== GSL-OH, Probable 2-oxoacid dependent dioxygenase in Arabidopsis thaliana ==

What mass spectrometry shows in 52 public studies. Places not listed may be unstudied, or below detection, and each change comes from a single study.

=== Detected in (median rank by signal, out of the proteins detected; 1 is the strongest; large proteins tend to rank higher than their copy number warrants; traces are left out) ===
whole plant	rank 480 of 4600 (5 studies, 310 to 1200)
seedling (Arabidopsis thaliana with Actinacidiphila cocklensis)	rank 530 of 2400 (1 study)
seedling (Arabidopsis thaliana with Actinacidiphila bryophytorum)	rank 570 of 2400 (1 study)
shoot	rank 780 of 4400 (5 studies, 600 to 2000)
seedling	rank 760 of 4100 (18 studies, middle half 570 to 1100)
root	rank 840 of 4700 (6 studies, 480 to 3100)
leaf	rank 740 of 2600 (11 studies, middle half 550 to 1100)
rosette	rank 950 of 3100 (4 studies, 560 to 1200)
leaf epidermis (Arabidopsis thaliana with Fusarium graminearum)	rank 1700 of 3600 (1 study)
leaf epidermis	rank 2100 of 3700 (1 study)

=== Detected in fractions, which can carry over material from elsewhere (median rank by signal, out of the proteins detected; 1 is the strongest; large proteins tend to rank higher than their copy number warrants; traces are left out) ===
leaf, ammonium sulfate fraction	rank 260 of 1300 (1 study)
chloroplasts	rank 790 of 3700 (1 study)
root, plasma membrane	rank 1400 of 4800 (1 study)

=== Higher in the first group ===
rosette leaves of Arabidopsis thaliana Col-0 plants | combined high light and chilling stress (72 h) vs control conditions, in Col-0 | 2.2× (n=3)
rosette leaves of hydroponically grown Arabidopsis thaliana Col-0 plants | iron deficiency vs control | 1.9× (n=4)
rosette leaves of hydroponically grown Arabidopsis thaliana Col-0 plants | simultaneous copper and iron deficiency vs control | 2.5× (n=4)
seedlings of Arabidopsis thaliana Col-0 | gun1-101 clpc1 double mutant (20 days) vs wild type (11 days) | 1.8× (n=3)
whole seedlings of Arabidopsis thaliana Col-0 grown 3 days in the dark | 8 h white light vs 0 h (etiolated) | 1.7× (n=3)
whole seedlings of Arabidopsis thaliana Col-0 grown 3 days in the dark | 12 h white light vs 0 h (etiolated) | 2.4× (n=3)
whole seedlings of Arabidopsis thaliana Col-0 grown 3 days in the dark | 24 h white light vs 0 h (etiolated) | 3.3× (n=3)
whole seedlings of Arabidopsis thaliana Col-0 grown 3 days in the dark | 48 h white light vs 0 h (etiolated) | 4× (n=3); this study has 2 more such comparisons
seedlings of Arabidopsis thaliana Col-0 | 150 mM NaCl for 2 days vs untreated, in Col-0 | 1.7× (n=3)
whole Arabidopsis thaliana plants | var1-1 mutant vs wild type, under cold stress at 12 °C | 2.9× (n=3)
shoots of 14-day-old Arabidopsis thaliana seedlings grown on MS Gelzan plates | proUBQ10::sfGFP-MfnG (OMY-producing) vs wild type | 1.8× (n=3)
Arabidopsis thaliana cell suspension cultures | light-grown vs dark-grown | 42× (n=4)

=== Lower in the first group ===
roots of Arabidopsis thaliana seedlings | G. diazotrophicus PAL5 volatiles (21 days) vs no volatiles | 1.7× (n=3)
8-day-old dark-grown seedlings of Arabidopsis thaliana | lon1-1 mutant vs wild type Col-0 | 2.1× (n=3)
Arabidopsis thaliana plants | carbon starvation vs control with carbon, in atg5 knockout | 1.6× (n=4)
Arabidopsis thaliana plants | nitrogen starvation vs control with nitrogen, in atg5 knockout | 2.3× (n=4)
Arabidopsis thaliana plants | nitrogen starvation vs control with nitrogen, in atg7 knockout | 1.8× (n=4)
Arabidopsis thaliana plants | carbon starvation vs control with carbon, in atg8 nine-gene mutant | 2× (n=4)
Arabidopsis thaliana plants | nitrogen starvation vs control with nitrogen, in atg8 nine-gene mutant | 2.2× (n=4)

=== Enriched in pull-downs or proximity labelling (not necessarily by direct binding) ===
streptavidin-enriched biotinylated proteins from aerial parts of estradiol-induced transgenic Arabidopsis thaliana plants | MKK2-TurboID pull-down vs TurboID alone | 4.3× (n=3)
transgenic Arabidopsis thaliana seedlings expressing TurboID fusions, grown 16 days on 14N or 15N medium | BIN2-YFP-TurboID vs YFP-YFP-TurboID proximity labeling | 3.5× (n=2)
streptavidin pull-downs from biotin-treated 7-day-old Arabidopsis thaliana seedlings | GBPL3-TurboID-3HA pull-down vs wild-type control pull-down | quantified only in GBPL3 bait (n=2)

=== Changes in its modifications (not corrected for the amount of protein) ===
K76 ubiquitination (K-ε-GG) (Q9SKK4): 10-day-old Arabidopsis thaliana seedlings | dexamethasone (10 µM, 6 h, VND7 induction) vs mock, in VND7-VP16-GR line | 2.3× lower (n=4)